Protein abundance in exponentially growing Bacillus subtilis 168 cells [1-258 of 1806]

Whole cells of the Gram-positive model bacterium Bacillus subtilis strain 168 were grown in rich LB broth to mid-exponential phase and their total proteome was measured by label-free mass spectrometry. Protein amounts were estimated with iBAQ, which divides each protein's signal by its number of observable peptides to approximate molar abundance. This whole-cell proteome served as the abundance reference for an interaction study that combined in-cell crosslinking and co-fractionation.

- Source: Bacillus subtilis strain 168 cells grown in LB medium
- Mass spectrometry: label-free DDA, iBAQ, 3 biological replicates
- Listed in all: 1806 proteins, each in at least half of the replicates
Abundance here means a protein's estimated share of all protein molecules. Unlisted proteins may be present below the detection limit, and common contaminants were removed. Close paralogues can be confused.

rank	symbol	description	abundance (%)
1	rplL	Large ribosomal subunit protein bL12	4.4
2	cspC	Cold shock protein CspC	3.3
3	hbs	DNA-binding protein HU 1	3.2
4	rpmJ	Large ribosomal subunit protein bL36	1.7
5	rplB	Large ribosomal subunit protein uL2	1.7
6	rpsP	Small ribosomal subunit protein bS16	1.6
7	tuf	Elongation factor Tu	1.4
8	rpmGA	Large ribosomal subunit protein bL33A	1.4
9	rpsI	Small ribosomal subunit protein uS9	1.3
10	rplF	Large ribosomal subunit protein uL6	1.3
11	rpsO	Small ribosomal subunit protein uS15	1.3
12	cspB	Cold shock protein CspB	1.3
13	rplE	Large ribosomal subunit protein uL5	1.3
14	rpsS	Small ribosomal subunit protein uS19	1.3
15	rpsL	Small ribosomal subunit protein uS12	1.2
16	rplO	Large ribosomal subunit protein uL15	1.2
17	rpsE	Small ribosomal subunit protein uS5	1.1
18	rpmD	Large ribosomal subunit protein uL30	1
19	yugI	General stress protein 13	1
20	rplX	Large ribosomal subunit protein uL24	1
21	gapA	Glyceraldehyde-3-phosphate dehydrogenase 1	1
22	rplT	Large ribosomal subunit protein bL20	1
23	rpsG	Small ribosomal subunit protein uS7	0.98
24	rpsU	Small ribosomal subunit protein bS21	0.91
25	ptsH	Phosphocarrier protein HPr	0.9
26	rplQ	Large ribosomal subunit protein bL17	0.89
27	rplV	Large ribosomal subunit protein uL22	0.88
28	rpsJ	Small ribosomal subunit protein uS10	0.87
29	rplC	Large ribosomal subunit protein uL3	0.86
30	eno	Enolase	0.86
31	rpmC	Large ribosomal subunit protein uL29	0.85
32	rpsF	Small ribosomal subunit protein bS6	0.84
33	fbaA	Probable fructose-bisphosphate aldolase	0.84
34	ahpC	Alkyl hydroperoxide reductase C	0.84
35	rplA	Large ribosomal subunit protein uL1	0.83
36	sodA	Superoxide dismutase [Mn]	0.82
37	rplK	Large ribosomal subunit protein uL11	0.8
38	tig	Trigger factor	0.77
39	rpmA	Large ribosomal subunit protein bL27	0.77
40	pdhB	Pyruvate dehydrogenase E1 component subunit beta	0.76
41	acpA	Acyl carrier protein	0.75
42	pdhC	Dihydrolipoyllysine-residue acetyltransferase component of pyruvate dehydrogenase complex	0.74
43	abrB	Transition state regulatory protein AbrB	0.74
44	rplD	Large ribosomal subunit protein uL4	0.71
45	rpmI	Large ribosomal subunit protein bL35	0.69
46	rpsK	Small ribosomal subunit protein uS11	0.68
47	rplU	Large ribosomal subunit protein bL21	0.67
48	pdhA	Pyruvate dehydrogenase E1 component subunit alpha	0.66
49	rplR	Large ribosomal subunit protein uL18	0.64
50	rpsM	Small ribosomal subunit protein uS13	0.64
51	rpsD	Small ribosomal subunit protein uS4	0.63
52	rpsR	Small ribosomal subunit protein bS18	0.61
53	rplJ	Large ribosomal subunit protein uL10	0.58
54	rpsC	Small ribosomal subunit protein uS3	0.56
55	rpsT	Small ribosomal subunit protein bS20	0.56
56	trxA	Thioredoxin	0.53
57	tsf	Elongation factor Ts	0.53
58	rpsH	Small ribosomal subunit protein uS8	0.52
59	yukE	Protein YukE	0.52
60	pdhD	Dihydrolipoyl dehydrogenase	0.52
61	rplM	Large ribosomal subunit protein uL13	0.51
62	rplN	Large ribosomal subunit protein uL14	0.5
63	rpsB	Small ribosomal subunit protein uS2	0.47
64	rplS	Large ribosomal subunit protein bL19	0.46
65	cspD	Cold shock protein CspD	0.44
66	rpmH	Large ribosomal subunit protein bL34	0.44
67	mdh	Malate dehydrogenase	0.44
68	infA	Translation initiation factor IF-1	0.43
69	tpx	Thiol peroxidase	0.42
70	rpsQ	Small ribosomal subunit protein uS17	0.41
71	rplW	Large ribosomal subunit protein uL23	0.41
72	pta	Phosphate acetyltransferase	0.4
73	rplP	Large ribosomal subunit protein uL16	0.39
74	fusA	Elongation factor G	0.39
75	tpiA	Triosephosphate isomerase	0.39
76	groES	Co-chaperonin GroES	0.38
77	rpmE	Large ribosomal subunit protein bL31	0.36
78	ppiB	Peptidyl-prolyl cis-trans isomerase B	0.35
79	tal	Transaldolase	0.34
80	abh	Putative transition state regulator Abh	0.32
81	yheA	UPF0342 protein YheA	0.29
82	pgk	Phosphoglycerate kinase	0.29
83	groEL	Chaperonin GroEL	0.29
84	frr	Ribosome-recycling factor	0.27
85	sucD	Succinate--CoA ligase [ADP-forming] subunit alpha	0.26
86	yjlC	Uncharacterized protein YjlC	0.26
87	icd	Isocitrate dehydrogenase [NADP]	0.26
88	hag	Flagellin	0.25
89	yqgA	Cell wall-binding protein YqgA	0.24
90	adk	Adenylate kinase	0.24
91	greA	Transcription elongation factor GreA	0.23
92	sufC	Vegetative protein 296	0.23
93	bdhA	(R,R)-butanediol dehydrogenase	0.22
94	atpD	ATP synthase subunit beta	0.22
95	dltC	D-alanyl carrier protein	0.21
96	rbsB	Ribose import binding protein RbsB	0.21
97	prsA	Foldase protein PrsA	0.21
98	dnaK	Chaperone protein DnaK	0.21
99	yutI	Putative nitrogen fixation protein YutI	0.21
100	sdhB	Succinate dehydrogenase iron-sulfur subunit	0.2
101	clpP	ATP-dependent Clp protease proteolytic subunit	0.2
102	yceD	General stress protein 16U	0.2
103	cshA	DEAD-box ATP-dependent RNA helicase CshA	0.2
104	yxkC	Uncharacterized protein YxkC	0.19
105	yrzB	UPF0473 protein YrzB	0.19
106	rpmB	Large ribosomal subunit protein bL28	0.18
107	yvgN	Glyoxal reductase	0.18
108	fer	Ferredoxin	0.18
109	rbsD	D-ribose pyranase	0.18
110	pyk	Pyruvate kinase	0.17
111	ykuJ	Uncharacterized protein YkuJ	0.17
112	rpoA	DNA-directed RNA polymerase subunit alpha	0.17
113	spoVS	Stage V sporulation protein S	0.17
114	gtaB	UTP--glucose-1-phosphate uridylyltransferase	0.16
115	gcvH	Glycine cleavage system H protein	0.16
116	yjlD	NADH dehydrogenase-like protein YjlD	0.16
117	atpA	ATP synthase subunit alpha	0.16
118	yvyD	Ribosome hibernation promotion factor	0.16
119	ypfD	Small ribosomal subunit protein bS1 homolog	0.15
120	infC	Translation initiation factor IF-3	0.15
121	ndk	Nucleoside diphosphate kinase	0.15
122	grpE	Protein GrpE	0.15
123	sdhA	Succinate dehydrogenase flavoprotein subunit	0.15
124	sucC	Succinate--CoA ligase [ADP-forming] subunit beta	0.14
125	ald	Alanine dehydrogenase	0.14
126	glpD	Aerobic glycerol-3-phosphate dehydrogenase	0.14
127	odhB	Dihydrolipoyllysine-residue succinyltransferase component of 2-oxoglutarate dehydrogenase complex	0.14
128	sufD	Iron-sulfur cluster assembly protein SufD	0.14
129	gatC	Glutamyl-tRNA(Gln) amidotransferase subunit C	0.14
130	metK	S-adenosylmethionine synthase	0.13
131	yabR	Uncharacterized protein YabR	0.12
132	rpoZ	DNA-directed RNA polymerase subunit omega	0.12
133	ppaC	Manganese-dependent inorganic pyrophosphatase	0.12
134	yrbF	Sec translocon accessory complex subunit YrbF	0.12
135	yaaK	Nucleoid-associated protein YaaK	0.12
136	rplI	Large ribosomal subunit protein bL9	0.11
137	dapH	2,3,4,5-tetrahydropyridine-2,6-dicarboxylate N-acetyltransferase	0.11
138	pdxS	Pyridoxal 5'-phosphate synthase subunit PdxS	0.11
139	rbsK	Ribokinase	0.11
140	ribH	6,7-dimethyl-8-ribityllumazine synthase	0.11
141	rok	Repressor Rok	0.11
142	ytpR	Putative tRNA-binding protein YtpR	0.11
143	gpmI	2,3-bisphosphoglycerate-independent phosphoglycerate mutase	0.1
144	citB	Aconitate hydratase A	0.1
145	rpoY	DNA-directed RNA polymerase subunit epsilon	0.1
146	asd	Aspartate-semialdehyde dehydrogenase	0.1
147	ackA	Acetate kinase	0.1
148	pgi	Glucose-6-phosphate isomerase	0.1
149	apt	Adenine phosphoribosyltransferase	0.1
150	lrgA	Antiholin-like protein LrgA	0.1
151	ctc	General stress protein Ctc	0.095
152	rpoE	DNA-directed RNA polymerase subunit delta	0.093
153	tkt	Transketolase	0.091
154	ydbP	Thioredoxin-like protein YdbP	0.09
155	punA	Purine nucleoside phosphorylase 1	0.09
156	glnA	Glutamine synthetase	0.089
157	atpC	ATP synthase epsilon chain	0.088
158	citZ	Citrate synthase 2	0.088
159	yerC	Uncharacterized protein YerC	0.088
160	bipA	Large ribosomal subunit assembly factor BipA	0.088
161	fumC	Fumarate hydratase class II	0.087
162	yqeY	Uncharacterized protein YqeY	0.085
163	glyA	Serine hydroxymethyltransferase	0.084
164	brxA	Bacilliredoxin BrxA	0.084
165	gudB	Cryptic catabolic NAD-specific glutamate dehydrogenase GudB	0.084
166	divIVA	Septum site-determining protein DivIVA	0.083
167	efp	Elongation factor P	0.082
168	upp	Uracil phosphoribosyltransferase	0.082
169	recA	Protein RecA	0.079
170	hprT	Hypoxanthine-guanine phosphoribosyltransferase	0.077
171	yycC	Uncharacterized protein YycC	0.077
172	qoxA	Quinol oxidase subunit 2	0.076
173	mleA	NAD-dependent malic enzyme 1	0.075
174	yqeI	Probable RNA-binding protein YqeI	0.075
175	guaB	Inosine-5'-monophosphate dehydrogenase	0.074
176	ssbA	Single-stranded DNA-binding protein A	0.074
177	yqjY	Uncharacterized protein YqjY	0.074
178	ftsZ	Cell division protein FtsZ	0.074
179	odhA	2-oxoglutarate dehydrogenase E1 component	0.074
180	ytxH	Uncharacterized protein YtxH	0.073
181	gpsB	Cell cycle protein GpsB	0.073
182	cheY	Chemotaxis protein CheY	0.073
183	ytpP	Thioredoxin-like protein YtpP	0.072
184	nadE	NH(3)-dependent NAD(+) synthetase	0.072
185	rpsN1	Small ribosomal subunit protein uS14B	0.072
186	ykwC	Uncharacterized oxidoreductase YkwC	0.072
187	ansA	L-asparaginase 1	0.072
188	ansB	Aspartate ammonia-lyase	0.071
189	clpX	ATP-dependent Clp protease ATP-binding subunit ClpX	0.071
190	yceC	Stress response protein SCP2	0.071
191	luxS	S-ribosylhomocysteine lyase	0.07
192	rbsA	Ribose import ATP-binding protein RbsA	0.069
193	codY	Global transcriptional regulator CodY	0.068
194	glpK	Glycerol kinase	0.068
195	ydjF	Phage shock protein A homolog	0.068
196	nusG	Transcription termination/antitermination protein NusG	0.068
197	cysK	Cysteine synthase	0.068
198	dps	General stress protein 20U	0.066
199	dapA	4-hydroxy-tetrahydrodipicolinate synthase	0.066
200	deoC	Deoxyribose-phosphate aldolase	0.065
201	guaA	GMP synthase [glutamine-hydrolyzing]	0.065
202	mreB	Cell shape-determining protein MreB	0.065
203	atpF	ATP synthase subunit b	0.063
204	treP	PTS system trehalose-specific EIIBC component	0.063
205	salA	Iron-sulfur cluster carrier protein	0.063
206	floA	Flotillin-like protein FloA	0.062
207	mbl	Cell shape-determining protein Mbl	0.062
208	oppA	Oligopeptide-binding protein OppA	0.061
209	ptsI	Phosphoenolpyruvate-protein phosphotransferase	0.061
210	pfkA	ATP-dependent 6-phosphofructokinase	0.061
211	lutC	Lactate utilization protein C	0.06
212	ytsP	Protein YtsP	0.059
213	ftsH	ATP-dependent zinc metalloprotease FtsH	0.059
214	rpmF	Large ribosomal subunit protein bL32	0.059
215	infB	Translation initiation factor IF-2	0.057
216	prs	Ribose-phosphate pyrophosphokinase	0.056
217	drm	Phosphopentomutase	0.056
218	sufB	Iron-sulfur cluster assembly protein SufB	0.056
219	yqzC	Uncharacterized protein YqzC	0.055
220	menB	1,4-dihydroxy-2-naphthoyl-CoA synthase	0.055
221	pgl	6-phosphogluconolactonase	0.055
222	licB	Lichenan-specific phosphotransferase enzyme IIB component	0.053
223	murAA	UDP-N-acetylglucosamine 1-carboxyvinyltransferase 1	0.053
224	pnp	Polyribonucleotide nucleotidyltransferase	0.053
225	rsbV	Anti-sigma-B factor antagonist	0.053
226	yvfG	Uncharacterized protein YvfG	0.052
227	spoVG	Putative septation protein SpoVG	0.051
228	pyrG	CTP synthase	0.051
229	iolS	Aldo-keto reductase IolS	0.051
230	ccpA	Catabolite control protein A	0.05
231	yqiT	Leucine dehydrogenase	0.049
232	yxeH	Putative phosphatase YxeH	0.048
233	ytsJ	Bifunctional malic/malolactic enzyme	0.048
234	ykvS	Uncharacterized protein YkvS	0.048
235	hit	Protein hit	0.047
236	yneF	UPF0154 protein YneF	0.047
237	pdp	Pyrimidine-nucleoside phosphorylase	0.047
238	glmM	Phosphoglucosamine mutase	0.047
239	ychF	Ribosome-binding ATPase YchF	0.047
240	yrzL	UPF0297 protein YrzL	0.047
241	degU	Transcriptional regulatory protein DegU	0.047
242	accB	Biotin carboxyl carrier protein of acetyl-CoA carboxylase	0.046
243	nusA	Transcription termination/antitermination protein NusA	0.046
244	yorD	SPbeta prophage-derived stress response protein SCP1	0.046
245	gndA	6-phosphogluconate dehydrogenase, NADP(+)-dependent, decarboxylating	0.046
246	fabF	3-oxoacyl-[acyl-carrier-protein] synthase 2	0.045
247	aspB	Aspartate aminotransferase	0.045
248	rpoC	DNA-directed RNA polymerase subunit beta'	0.045
249	rpoB	DNA-directed RNA polymerase subunit beta	0.045
250	deoD	Purine nucleoside phosphorylase DeoD-type	0.045
251	sufA	Uncharacterized protein SufA	0.044
252	gatA	Glutamyl-tRNA(Gln) amidotransferase subunit A	0.044
253	yqjE	Uncharacterized protein YqjE	0.044
254	yumC	Ferredoxin--NADP reductase 2	0.044
255	speE	Polyamine aminopropyltransferase	0.043
256	yurQ	Uncharacterized protein YurQ	0.043
257	yfkK	UPF0435 protein YfkK	0.043
258	ahpF	NADH dehydrogenase	0.043

Ribosomal proteins dominate the top of the list, together with elongation factor Tu, trigger factor and the histone-like protein HU, as expected for rapidly growing cells. Glycolytic enzymes (GapA, enolase, FbaA), the phosphocarrier HPr and the pyruvate dehydrogenase complex components PdhA, PdhB and PdhC also rank highly, as do the cold shock proteins CspB and CspC and the oxidative stress enzymes AhpC and SodA. The small stress protein YugI (General stress protein 13), which co-migrates with the 30S ribosomal subunit, is also among the most abundant proteins. Values are each protein's percentage share of the summed iBAQ signal of all detected proteins, not absolute amounts.